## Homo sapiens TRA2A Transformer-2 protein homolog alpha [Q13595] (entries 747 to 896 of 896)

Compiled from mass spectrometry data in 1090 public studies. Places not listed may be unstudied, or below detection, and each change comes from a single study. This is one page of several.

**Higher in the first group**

- hepatocellular carcinoma tumor vs adjacent non-tumor tissue, in liver tissue from patients with hepatocellular carcinoma: 1.6x (n=124)
- lung adenocarcinoma vs matched adjacent normal lung, in surgically resected lung tissue from lung adenocarcinoma patients: 3.6x (n=22)
- co-culture with neural progenitor cells vs spheroids alone, in human MCF-7 breast cancer cells FACS-sorted from 3D spheroids: 1.4x (n=4)
- IFN-γ (24 h) vs no IFN-γ, both with negative control siRNA, in human NCI-H1944 lung adenocarcinoma cells: 1.4x (n=3)
- IFN-γ (48 h) vs no IFN-γ, both with negative control siRNA, in human NCI-H1944 lung adenocarcinoma cells: 1.4x (n=3)
- acinar cell carcinoma vs normal, in formalin-fixed paraffin-embedded pancreas tissue from people: 1.6x (n=9)
- pancreatoblastoma vs normal, in formalin-fixed paraffin-embedded pancreas tissue from people: 3.1x (n=9)
- pancreatoblastoma vs acinar cell carcinoma, in formalin-fixed paraffin-embedded pancreas tissue from people: 1.8x (n=10)
- long-term zinc treatment vs untreated, in human PC-3 prostate cancer cells: 1.6x (n=3)
- day 18 vs day 0 of neuronal induction, 3D culture, in human ReNcell neural stem cells differentiated into neurons: 1.4x (n=2)
- 10-fold excess cysteine vs complete medium (24 h), in human SKBR3 cells: 1.6x (n=3)
- MZ1-resistant vs parental, in human SUM159 breast cancer cells: 1.6x (n=4)
- oxaliplatin vs untreated, both with scramble siRNA, in human SW620 colorectal cancer cells: 3.9x (n=3)
- oxaliplatin vs untreated, both with OGT knockdown, in human SW620 colorectal cancer cells: 2.8x (n=3)
- semantic dementia vs non-demented controls, in laser-microdissected grey matter of temporal cortex from human post-mortem brain: 1.7x (n=22)
- hypospermatogenesis vs obstructive azoospermia with normal spermatogenesis, in formalin-fixed paraffin-embedded testis biopsies from men with azoospermia: 2x (n=9)
- Sertoli cell only syndrome vs obstructive azoospermia with normal spermatogenesis, in formalin-fixed paraffin-embedded testis biopsies from men with azoospermia: 2.8x (n=9)
- temozolomide for 6 days vs untreated, in human U251 glioblastoma cells under continuous temozolomide treatment: 1.5x (n=5)
- H2O2 (20 min) vs untreated, in chromatin fraction of human U2OS cells: 1.9x (n=4)
- H2O2 (60 min) vs untreated, in chromatin fraction of human U2OS cells: 1.9x (n=4)
- TNF plus Smac mimetic plus IDN-6556 (7 h) vs untreated, in culture supernatant of human U937 cells: 2.2x (n=4)
- IDN-6556 added to TNF plus Smac mimetic (7 h), in culture supernatant of human U937 cells: 2.2x (n=4)

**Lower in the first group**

- A922500 (DGAT1 inhibitor, 72 h) vs untreated, in human A375 melanoma cells: 1.8x (n=3)
- BRAF-inhibitor-resistant A375R vs parental A375, both DMSO-treated, in BRAF-inhibitor-resistant human A375R melanoma cells selected with PLX4032 vs human A375 melanoma cells: 1.7x (n=4)
- TWS119 (7 µmol/L) vs DMSO, in chronically stimulated human primary CD8+ T cells expanded in culture: 1.7x (n=3)
- day 70 vs day 0 of differentiation, in human cerebral organoids derived from stem cells: 1.4x (n=4)
- day 120 vs day 0 of differentiation, in human cerebral organoids derived from stem cells: 1.6x (n=4)
- conversion into adipocyte-like cells vs non-converted fibroblasts, in normal human dermal fibroblasts cultured in vitro: 2.1x (n=6)
- Barrett's esophagus vs normal esophagus, in esophageal biopsies from humans: 1.8x (n=5)
- 14 days on 3D PDMS scaffolds vs day 0, in CD34-positive hematopoietic stem cells from mobilized peripheral blood of healthy donors, expanded in vitro: 1.7x (n=4)
- day 12 of hepatogenic differentiation vs day 0 undifferentiated, in human induced pluripotent stem cells undergoing hepatogenic differentiation: 2x (n=4)
- day 12 of HC3X differentiation vs day 0 undifferentiated, in human induced pluripotent stem cells undergoing hepatogenic differentiation: 2.5x (n=4)
- day 20 of HC3X differentiation vs day 0 undifferentiated, in human induced pluripotent stem cells undergoing hepatogenic differentiation: 1.9x (n=4)
- serum-free substitute vs fetal bovine serum at seeding, 2 weeks culture, in 3D spheroids of primary human hepatocytes: quantified only in FBS week 2 (n=4)
- testosterone, follistatin and myokine cocktail combined vs untreated, in human embryonic stem cell-derived skeletal muscle myotubes (GENEA016 line) differentiated in culture: 2.2x (n=3)
- ionizing radiation-induced senescence vs proliferating cells, in human hTERT RPE-1 retinal pigment epithelial cells: 1.6x (n=4)
- iPSC-derived endothelial cells (day 21) vs undifferentiated iPSCs, in human iPSC-derived endothelial cells vs human induced pluripotent stem cells: 2.1x (n=3)
- erdafitinib-resistant vs parental, in human JMSU1 bladder cancer cells: 1.6x (n=3)
- heat shock (0 h recovery) vs mock shock, in NP-40-soluble proteins of human K562 cells: 1.5x (n=3)
- heat shock (1 h recovery) vs mock shock, in NP-40-soluble proteins of human K562 cells: 1.5x (n=3)
- heat shock (2 h recovery) vs mock shock, in NP-40-soluble proteins of human K562 cells: 1.5x (n=3)
- heat shock (3 h recovery) vs mock shock, in NP-40-soluble proteins of human K562 cells: 1.5x (n=3)
- NEDD4 siRNA knockdown vs control siRNA, in human MDA-MB-231 breast cancer cells: 1.3x (n=3)
- palbociclib (7 days) vs DMSO, in serum-containing medium, in human MDA-MB-231 breast cancer cells: 1.6x (n=2)
- palbociclib (7 days) vs DMSO, serum-free medium for the last 24 h, in human MDA-MB-231 breast cancer cells: 1.5x (n=3)
- EZH2 inhibitor vs DMSO, in human OCI-Ly18 diffuse large B cell lymphoma cells: 1.7x (n=4)
- wheldone (1 µM, 24 h) vs DMSO, in human OVCAR3 ovarian cancer cells: 1.6x (n=3)
- PC3 prostate cancer cells vs benign RWPE-1 cells, both in MEM, in human PC3 prostate cancer cells vs human RWPE-1 benign prostate epithelial cells: 1.9x (n=3)
- palbociclib alone (enlarged) vs palbociclib plus Torin1 for 6 days, in human RPE1 cells arrested in G1 with palbociclib: 1.4x (n=3)
- 10 µM TBBPA vs DMSO (4 days), in in vitro differentiated human SGBS adipocytes: 1.6x (n=4)
- FT671 vs DMSO, undifferentiated, in human SH-SY5Y neuroblastoma cells: 1.6x (n=3)
- retinoic acid then retinoic acid plus TPA in 10% FBS for 6 days vs undifferentiated, in human SH-SY5Y neuroblastoma cells: 1.7x (n=3)
- retinoic acid in 3% FBS for 6 days vs undifferentiated, in human SH-SY5Y neuroblastoma cells: 1.7x (n=3)
- 500 nM decitabine vs untreated, in human SKOV3-IP1 ovarian cancer cells: 2.1x (n=3)

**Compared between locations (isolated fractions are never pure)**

- embryonal carcinoma cells vs foreskin fibroblasts, in Homo sapiens: 1.9x higher (n=3)
- nucleus vs cytosol, resting cells, in Homo sapiens CD4+ T cells: 7x higher (n=3)
- isolated cerebral vessels vs bulk cortical tissue, in cortical brain tissue of healthy adult humans: 13x higher (n=4)
- cortical plate vs ventricular zone, in microdissected layers of human developing neocortex: 2.1x higher (n=4, technical repeats)
- nucleus vs cytoplasm in mock-infected cells, in Homo sapiens cultured cells: 170x higher (n=4)
- FOXJ1-positive vs FOXJ1-negative epithelium, in laser-microdissected epithelial cells from human fallopian tube lesions and high-grade serous carcinoma: 1.8x higher (n=25)
- fibroblasts vs iPSCs, in Homo sapiens: 1.6x lower (n=3)
- foreskin fibroblasts vs H9 embryonic stem cells, in Homo sapiens: 1.3x lower (n=3)
- nuclear vs cytoplasmic fraction, mock-infected, in Homo sapiens foreskin fibroblasts: 13x higher (n=3)
- nuclear fraction vs cytoplasmic fraction, in Homo sapiens HEK293F cells: 120x higher (n=4)
- microsomes vs cell lysate, in human HEK293T cells expressing cleavable epitope-tagged REEP5: 3.1x higher (n=3)
- microsomes vs cell lysate, in human HEK293T cells expressing cleavable epitope-tagged SEC61b: 3x higher (n=3)
- HT-29 cells vs iPSCs, in Homo sapiens: 1.3x higher (n=3)
- HUVECs vs iPSCs, in Homo sapiens: 2.5x lower (n=3)
- neurites vs somata, wild-type ZNF804A, in Homo sapiens iPSC-derived cortical neurons: 2.5x lower (n=5)
- CD44-negative GLAST-negative oligodendrocyte-like cells vs CD44-positive GLAST-positive astrocyte-like cells, in sorted cells of the IDH1-mutant astrocytoma-derived line LGG275 after growth factor withdrawal: 1.7x higher (n=3)
- liver sinusoidal endothelial cells vs hepatocytes, in Homo sapiens: 2.5x higher (n=3)
- MCF-7 vs HEK293 cells, in Homo sapiens: 1.9x lower (n=3)
- MoVes vs small EVs, in extracellular vesicles from human MDA-MB-231 breast cancer cells: 4.9x lower (n=3)
- nucleus vs whole cell input, in human neural stem cells: 6.2x higher (n=4)
- nucleus vs cytosol, in human neural stem cells: 9.8x higher (n=4)
- hSYN1::dTomato+ neurons vs SOX2::EGFP+ progenitors at day 90, in Homo sapiens: 1.5x higher (n=3)
- SCC-25 cells vs HSC-6 cells, in Homo sapiens: 2.5x lower (n=3)
- spinal cord vs cerebral cortex, in formalin-fixed paraffin-embedded mid-gestation human fetal brain tissue (14-16 gestational weeks): 3.4x lower (n=6)
- whole adipose tissue vs stromal vascular fraction, in Homo sapiens: 1.6x lower (n=7)

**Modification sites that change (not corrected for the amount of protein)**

- S100 phosphorylation (Q13595): MRTX1257 (24 h) vs DMSO, in human MIA PaCa-2 pancreatic cancer cells: 2x higher (n=4)
- S100 phosphorylation (Q13595): okadaic acid vs untreated, in human retinal pigment epithelial cells: 1.3x lower (n=3)
- S100 phosphorylation (Q13595): MRTX1257 (72 h) vs DMSO, in human SW837 colorectal cancer cells: 4x higher (n=4)
- S14 phosphorylation (Q13595): FGF7 (8 min) vs untreated, in human BT20 breast cancer cells: 3.8x lower (n=2)
- S14 phosphorylation (Q13595): cisplatin for 24 h vs untreated, V5 control cells, in human OVCAR5 ovarian cancer cells: 7.8x higher (n=4)
- S14 phosphorylation (Q13595): cisplatin for 24 h vs untreated, V5-CT45 cells, in human OVCAR5 ovarian cancer cells: 7.2x higher (n=4)
- S14 phosphorylation (Q13595): 8 days vs 0 min of differentiation, in human pluripotent stem cells differentiating into cerebral organoids: 1.6x lower (n=4)
- S18 phosphorylation (Q13595): ARS-1620 (24 h) vs DMSO, in human MIA PaCa-2 pancreatic cancer cells grown in 3D ultra-low adherence culture: 11x higher (n=3)
- S18 and/or T24 phosphorylation (Q13595): USP7 inhibitor (4 h) vs untreated, in human retinal pigment epithelial cells: 1.5x higher (n=2)
- S18 and/or T24 phosphorylation (Q13595): okadaic acid vs untreated, in human retinal pigment epithelial cells: 1.6x lower (n=3)
- S2 phosphorylation (Q13595): HBSS starvation (1 h) vs fed DMEM, in human A549 cells: 3.4x lower (n=6)
- S2 phosphorylation (Q13595): calcium ionophore-derived EVs (30 min) vs PBS, in human HMEC-1 microvascular endothelial cells: 1.6x higher (n=3)
- S2 phosphorylation (Q13595): overnight delay vs direct processing, both snap-frozen, in mononuclear cells from acute myeloid leukemia patient blood, snap-frozen: 6.7x higher (n=2)
- S2 phosphorylation (Q13595): ARS-1620 (24 h) vs DMSO, in human MIA PaCa-2 pancreatic cancer cells grown in 3D ultra-low adherence culture: 3.2x higher (n=3)
- S20 phosphorylation (Q13595): ARS-1620 (24 h) vs DMSO, in human MIA PaCa-2 pancreatic cancer cells grown in 3D ultra-low adherence culture: 12x higher (n=3)
- S20 phosphorylation (Q13595): z-VAD-FMK added to carfilzomib vs carfilzomib alone, in human MM.1S multiple myeloma cells: 8.9x lower (n=3)
- S20 phosphorylation (Q13595): cisplatin for 24 h vs untreated, V5-CT45 cells, in human OVCAR5 ovarian cancer cells: 3.7x higher (n=4)
- S20 phosphorylation (Q13595): brigatinib (2.5 µM, 24 h) vs untreated, in human OVCAR-8 ovarian cancer cells: 3x higher (n=3)
- S20 phosphorylation (Q13595): LB-100 (4 µM, 12 h) vs untreated, in human SW-480 colorectal adenocarcinoma cells: 2x lower (n=4)
- S215 phosphorylation (Q13595): Salmonella infection (30 min) vs uninfected, in human HCT116 cells: 1.7x lower (n=3)
- S215 phosphorylation (Q13595): Salmonella infection (2 h) vs uninfected, in human HCT116 cells: 2.1x lower (n=3)
- S236 phosphorylation (Q13595): hypoxia and glucose deprivation vs normoxia and glucose-replete, in human 5637 bladder cancer cells: 2.3x higher (n=3)
- S236 phosphorylation (Q13595): 30 min anti-IgM stimulation vs unstimulated, both with DMSO solvent, in human BL-2 Burkitt lymphoma cells: 1.7x higher (n=2)
- S236 phosphorylation (Q13595): VEGFA (15 min) vs untreated, in human coronary artery endothelial cells in culture: quantified only in VEGFA 15 min (n=4)
- S236 phosphorylation (Q13595): MRTX1257 (24 h) vs DMSO, in human NCI-H358 lung cancer cells: 1.4x lower (n=4)
- S236 phosphorylation (Q13595): 10% serum (10 min) vs untreated, in human HaCaT cells: 6.3x higher (n=4)
- S236 phosphorylation (Q13595): z-VAD-FMK added to carfilzomib vs carfilzomib alone, in human MM.1S multiple myeloma cells: 1.8x higher (n=3)
- S236 phosphorylation (Q13595): vvDD-IL2 vaccinia virus infection vs mock, in human PANC-1 pancreatic carcinoma cells: 1.5x higher (n=4)
- S236 phosphorylation (Q13595): USP7 inhibitor (2 h) vs untreated, in human retinal pigment epithelial cells: 2.2x higher (n=3)
- S236 phosphorylation (Q13595): USP7 inhibitor (4 h) vs untreated, in human retinal pigment epithelial cells: 2.3x higher (n=2)
- S236 phosphorylation (Q13595): okadaic acid vs untreated, in human retinal pigment epithelial cells: 3x higher (n=3)
- S236 phosphorylation (Q13595): 2 µM rosiglitazone vs solvent control, in differentiated human SGBS adipocytes at day 12: 3.5x higher (n=4)
- S236 phosphorylation (Q13595): differentiated adipocytes (solvent) vs preadipocytes, in differentiated human SGBS adipocytes at day 12 vs human SGBS preadipocytes: 14x lower (n=4)
- S236 phosphorylation (Q13595): LB-100 (4 µM, 12 h) vs untreated, in human SW-480 colorectal adenocarcinoma cells: 3x higher (n=4)
- S38 phosphorylation (Q13595): 1 day vs 0 min of differentiation, in human pluripotent stem cells differentiating into cerebral organoids: 1.6x lower (n=4)
- S38 phosphorylation (Q13595): 4 days vs 0 min of differentiation, in human pluripotent stem cells differentiating into cerebral organoids: 2.6x lower (n=4)
- S38 phosphorylation (Q13595): 8 days vs 0 min of differentiation, in human pluripotent stem cells differentiating into cerebral organoids: 2.4x lower (n=4)
- S50 phosphorylation (Q13595): 4 days vs 0 min of differentiation, in human pluripotent stem cells differentiating into cerebral organoids: 2x lower (n=4)
- S50 phosphorylation (Q13595): 8 days vs 0 min of differentiation, in human pluripotent stem cells differentiating into cerebral organoids: 2.3x lower (n=4)
- S71 phosphorylation (Q13595): 10 µM L41 (72 h) vs untreated, in human U251 glioblastoma cells: 1.8x higher (n=4)
- S73 phosphorylation (Q13595): 10 µM L41 (72 h) vs untreated, in human U251 glioblastoma cells: 1.8x higher (n=4)
- S84 and/or S86 and/or T88 phosphorylation (Q13595): CT45 siRNA vs control siRNA, carboplatin, in human 59M ovarian cancer cells: 2.9x higher (n=4)
- S84 and/or S86 and/or T88 phosphorylation (Q13595): 2 µM rosiglitazone vs solvent control, in differentiated human SGBS adipocytes at day 12: quantified only in rosiglitazone (n=4)
- S84 and/or S86 and/or T88 phosphorylation (Q13595): differentiated adipocytes (solvent) vs preadipocytes, in differentiated human SGBS adipocytes at day 12 vs human SGBS preadipocytes: quantified only in preadipocytes (n=4)
- S86 and/or T88 phosphorylation (Q13595): cisplatin for 24 h vs untreated, V5 control cells, in human OVCAR5 ovarian cancer cells: 2.8x higher (n=4)
- S86 and/or T88 phosphorylation (Q13595): cisplatin for 24 h vs untreated, V5-CT45 cells, in human OVCAR5 ovarian cancer cells: 4.8x higher (n=4)
- S96 phosphorylation (Q13595): okadaic acid vs untreated, in human retinal pigment epithelial cells: 1.4x lower (n=3)
- S96 phosphorylation (Q13595): SCF (30 min) vs untreated, in human skin-derived mast cells cultured from skin: 1.7x lower (n=3)
- S96 phosphorylation (Q13595): SCF (30 min) vs untreated, in human skin-derived mast cells cultured from foreskin tissue: 1.7x lower (n=3)
- S98 phosphorylation (Q13595): cisplatin for 24 h vs untreated, V5 control cells, in human OVCAR5 ovarian cancer cells: 3.6x higher (n=4)
- S98 phosphorylation (Q13595): cisplatin for 24 h vs untreated, V5-CT45 cells, in human OVCAR5 ovarian cancer cells: 4.7x higher (n=4)
- S98 phosphorylation (Q13595): okadaic acid vs untreated, in human retinal pigment epithelial cells: 1.4x lower (n=3)
- S98 phosphorylation (Q13595): MRTX1257 (72 h) vs DMSO, in human SW837 colorectal cancer cells: 9.9x higher (n=4)
- S98 and/or S100 phosphorylation (Q13595): activation for 15 min vs unstimulated, in human Jurkat T cells: 9.1x higher (n=3)
- S98 and/or S100 phosphorylation (Q13595): activation for 6 h vs unstimulated, in human Jurkat T cells: 9.1x higher (n=3)
- S98 and/or S100 phosphorylation (Q13595): activation for 18 h vs unstimulated, in human Jurkat T cells: 9.1x higher (n=3)
- T202 phosphorylation (Q13595): advanced heart failure vs non-failing control, in left ventricle myocardium of adult humans: 1.5x higher (n=8)
- T202 phosphorylation (Q13595): cardiac progenitor cell EVs (30 min) vs PBS, in human HMEC-1 microvascular endothelial cells: 1.8x higher (n=3)
- T202 phosphorylation (Q13595): calcium ionophore-derived EVs (30 min) vs PBS, in human HMEC-1 microvascular endothelial cells: 1.7x lower (n=3)
- T202 phosphorylation (Q13595): 2 µM rosiglitazone vs solvent control, in differentiated human SGBS adipocytes at day 12: 5.5x lower (n=4)
- T204 phosphorylation (Q13595): USP7 inhibitor (2 h) vs untreated, in human retinal pigment epithelial cells: 1.5x lower (n=3)
- T204 phosphorylation (Q13595): USP7 inhibitor (4 h) vs untreated, in human retinal pigment epithelial cells: 1.4x lower (n=2)
- T204 phosphorylation (Q13595): okadaic acid vs untreated, in human retinal pigment epithelial cells: 1.3x lower (n=3)
- T213 phosphorylation (Q13595): 30 min anti-IgM stimulation vs unstimulated, both with DMSO solvent, in human BL-2 Burkitt lymphoma cells: 1.9x lower (n=2)
- T24 phosphorylation (Q13595): cisplatin for 24 h vs untreated, V5-CT45 cells, in human OVCAR5 ovarian cancer cells: 4x higher (n=4)
- T88 phosphorylation (Q13595): MRTX1257 (24 h) vs DMSO, in human MIA PaCa-2 pancreatic cancer cells: 1.9x higher (n=4)
- T88 phosphorylation (Q13595): MRTX1257 (24 h) vs DMSO, in human SW837 colorectal cancer cells: 2.2x higher (n=4)
- T88 phosphorylation (Q13595): MRTX1257 (72 h) vs DMSO, in human SW837 colorectal cancer cells: 5x higher (n=4)
- Y264 phosphotyrosine (Q13595): pirtobrutinib vs DMSO in BTK L528W cells, in human TMD8 lymphoma cells expressing BTK: 1.5x higher (n=3)
- Y68 phosphorylation (Q13595): vvDD-IL2 vaccinia virus infection vs mock, in human PANC-1 pancreatic carcinoma cells: 2.3x higher (n=4)
- Y91 phosphorylation (Q13595): MRTX1257 (24 h) vs DMSO, in human SW837 colorectal cancer cells: 2.9x higher (n=4)